## IRS4 Insulin receptor substrate 4, Homo sapiens

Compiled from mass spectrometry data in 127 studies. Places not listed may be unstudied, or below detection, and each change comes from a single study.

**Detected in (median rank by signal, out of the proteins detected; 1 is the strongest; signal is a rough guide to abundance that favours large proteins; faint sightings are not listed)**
  Flp-In T-REx 293 cells | no. 340 of 8300 (1 study)
  293T cells (Homo sapiens with Severe acute respiratory syndrome coronavirus 2) | no. 430 of 7600 (1 study)
  HEK293 Flp-In cells | no. 480 of 8400 (1 study)
  Expi293F cells | no. 310 of 3400 (1 study)
  HEK293 cells | no. 540 of 5900 (35 studies, middle half 370 to 730)
  HEK293T cells (Homo sapiens with Human immunodeficiency virus 1) | no. 200 of 800 (1 study)
  T-REx-293 cells | no. 620 of 7100 (2 studies, 550 to 690)
  293T cells | no. 640 of 5400 (2 studies, 380 to 900)
  HEK293T cells | no. 610 of 4700 (48 studies, middle half 400 to 940)
  Flp-In 293 cells | no. 850 of 7700 (1 study)
  HEK293T cells (Homo sapiens with Human immunodeficiency virus 2) | no. 380 of 820 (1 study)
  A549-ACE2 cells | no. 980 of 5100 (1 study)
  A549-ACE2 cells (Homo sapiens with Severe acute respiratory syndrome coronavirus 2) | no. 1000 of 5200 (1 study)
  Huh7 xenograft tumor (Homo sapiens with Mus musculus) | no. 1200 of 4400 (1 study)
  HEK293T cells (Homo sapiens with Severe acute respiratory syndrome coronavirus 2) | no. 1400 of 5200 (1 study)
  Huh7 cells (Homo sapiens with Severe acute respiratory syndrome coronavirus 2) | no. 1900 of 7600 (1 study)
  LNCaP-abl cells | no. 1000 of 1900 (1 study)
  MO3.13 cells | no. 1300 of 2000 (1 study)
  Huh7 cells | no. 5200 of 11000 (1 study)
  LS180 cells | no. 5600 of 11000 (1 study)
  1321N1 cells | no. 5900 of 11000 (1 study)
  iPSC-derived cardiomyocytes | no. 6100 of 11000 (1 study)
  MDA-MB-468 cells | no. 6200 of 11000 (1 study)

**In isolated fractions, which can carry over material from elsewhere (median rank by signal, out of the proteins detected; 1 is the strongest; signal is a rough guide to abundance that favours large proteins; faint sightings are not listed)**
  HEK293 cells, polysome fractions 11-20 | no. 92 of 2300 (1 study)
  HEK293T cells, polyG inclusions | no. 46 of 520 (1 study)
  HEK293 cells, polysome fractions 9-10 | no. 120 of 2900 (1 study)
  HEK293 cells, soluble fraction | no. 160 of 4300 (1 study)
  HEK293T cells, extracellular vesicles | no. 120 of 2300 (4 studies, 57 to 190)
  HEK293 cells, mitochondria | no. 150 of 2800 (6 studies, 61 to 230)
  HEK293T cells, lysosomes | no. 180 of 2700 (1 study)
  HEK293F cells, nucleus | no. 300 of 5100 (1 study)
  Expi293F cells, extracellular vesicles | no. 240 of 2900 (1 study)
  HEK293T cells, mitoribosomes | no. 130 of 580 (1 study)
  HEK293 cells, Sarkosyl-soluble fraction | no. 310 of 3300 (1 study)
  HEK293 cells, chromatin | no. 440 of 4500 (1 study)
  HEK293T cells, gel filtration complex fractions | no. 260 of 1500 (1 study)
  HEK293F cells, cytoplasm | no. 530 of 5700 (1 study)
  HEK293 cells, exported nanoparticle-condensate complexes | no. 400 of 2500 (1 study)
  MCF10A cells, extracellular vesicles | no. 280 of 1000 (1 study)
  HEK293 cells, cytosol | no. 560 of 3500 (1 study)
  HEK293F cells, microsomes | no. 580 of 3500 (1 study)
  HEK293T cells, FUS droplets | no. 520 of 2400 (1 study)
  T128 cells, cell surface | no. 570 of 2800 (1 study)
  HEK293T cells, microsomes | no. 900 of 6400 (1 study)
  HEK293 cells, culture medium | no. 580 of 2500 (1 study)
  HEK293T cells, REEP5-positive ER membrane vesicles | no. 760 of 3700 (1 study)
  HEK293 cells, nucleoplasm | no. 770 of 3700 (2 studies, 750 to 790)
  HEK293F cells, cytosol | no. 820 of 2900 (1 study)

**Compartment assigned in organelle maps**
  plasma membrane | HEK293 cells

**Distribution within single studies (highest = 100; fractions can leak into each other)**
  fractions of HEK293 cells: plasma membrane 100, crude membranes 32, whole 11, cytosol 6
  HCC1187 cells 100, BT-549 cells 16, HCC1937 cells 13, HCC1569 cells 12, down to LCC2 cells 9
  HEK293T cells 100, U2OS cells 2, HCT116 cells 2, RPE1 cells 2
  HEK293 cells 100, RKO cells 1, LNCaP cells 1, MCF7 cells 1, down to A549 cells 1
  fractions of HEK293T cells: microsomes 100, whole 72, SEC61b-positive ER membrane vesicles 55

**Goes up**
  embryoid body differentiation vs undifferentiated stem cells [embryoid bodies differentiated from human H9 embryonic stem cells vs human H9 embryonic stem cells]: 1.6x (n=3)
  AOX expression in COX6B1 knockout vs COX6B1 knockout [human HEK293 cells]: 1.5x (n=3)
  chronic heat stress 39 °C for 4 days vs 37 °C, wild type [human HEK293T cells]: 1.7x (n=3)
  LYSET knockout vs wild type [lysosomes purified from human HEK293T cells]: 4.3x (n=3)

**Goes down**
  prototypic OROV BeAn infection vs mock [brain organoids derived from human induced pluripotent stem cells]: quantified only in Mock (n=3)
  novel reassortant OROV infection vs mock [brain organoids derived from human induced pluripotent stem cells]: quantified only in Mock (n=3)
  COX6B1 knockout vs wild type [human HEK293 cells]: 1.7x (n=3)
  ATP5F1B knockout vs wild type [human HEK293 cells]: 2.7x (n=3)
  SDHA knockout vs control [human HEK293 cells]: 2.2x (n=3)
  hypoxia (1% O2, 1 week) vs normoxia (21% O2) [human HEK293 wild-type cells]: 6x (n=3)
  chronic heat stress 39 °C for 1 day vs 37 °C, wild type [human HEK293T cells]: 1.6x (n=3)
  chronic heat stress 39 °C for 1 day vs 37 °C, Hsp90α knockout [human HEK293T cells]: 1.6x (n=3)
  chronic heat stress 39 °C for 4 days vs 37 °C, Hsp90α knockout [human HEK293T cells]: 1.8x (n=3)
  NDUFS2 knockout vs wild type [human HEK293T cells]: 1.9x (n=3)
  MG132 vs DMSO in complete medium [human HEK293T cells]: 2.5x (n=4)
  MG132 vs DMSO in cysteine-free medium [human HEK293T cells]: 3.2x (n=4)
  induced hepatocytes vs iPSCs, both control [induced hepatocytes differentiated from human iPSCs in culture vs human induced pluripotent stem cells]: quantified only in iPSC control (n=5)

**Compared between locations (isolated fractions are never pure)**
  nucleus vs cytoplasm in mock-infected cells [Homo sapiens cultured cells]: 4.1x higher (n=4)
  plasma membrane vs whole cell lysate [Homo sapiens HEK293 cells]: 10x higher (n=3)
  nuclear fraction vs cytoplasmic fraction [Homo sapiens HEK293F cells]: 2.2x higher (n=4)
  microsomes vs cell lysate [human HEK293T cells expressing cleavable epitope-tagged REEP5]: 1.3x higher (n=3)
  microsomes vs cell lysate [human HEK293T cells expressing cleavable epitope-tagged SEC61b]: 1.3x higher (n=3)
  Huh-7 Lunet hepatoma cells vs HEK293 cells [Homo sapiens]: quantified only in HEK293 (n=4)
  MCF-7 vs HEK293 cells [Homo sapiens]: 25x lower (n=3)

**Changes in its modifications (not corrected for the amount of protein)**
  S1231 phosphorylation (O14654): 1 day vs 0 min of differentiation [human pluripotent stem cells differentiating into cerebral organoids]: 1.4x higher (n=4)
  S1231 phosphorylation (O14654): 4 days vs 0 min of differentiation [human pluripotent stem cells differentiating into cerebral organoids]: 1.9x higher (n=4)
  S1231 phosphorylation (O14654): 8 days vs 0 min of differentiation [human pluripotent stem cells differentiating into cerebral organoids]: 2.3x higher (n=4)
  S1252 phosphorylation (O14654): SARS-CoV-2 infection (24 h) vs mock [human A549-ACE2 cells]: 2.1x lower (n=3)
  S427 phosphorylation (O14654): 4 days vs 0 min of differentiation [human pluripotent stem cells differentiating into cerebral organoids]: 1.6x higher (n=4)
  S427 phosphorylation (O14654): 8 days vs 0 min of differentiation [human pluripotent stem cells differentiating into cerebral organoids]: 2x higher (n=4)
  S439 phosphorylation (O14654): 8 days vs 0 min of differentiation [human pluripotent stem cells differentiating into cerebral organoids]: 2x higher (n=4)
  S751 phosphorylation (O14654): SARS-CoV-2 infection (24 h) vs mock [human A549-ACE2 cells]: 1.6x lower (n=3)
  S757 phosphorylation (O14654): SARS-CoV-2 infection (24 h) vs mock [human A549-ACE2 cells]: 1.7x lower (n=3)
  Y779 phosphorylation (O14654): SARS-CoV-2 infection (24 h) vs mock [human A549-ACE2 cells]: 2.1x lower (n=3)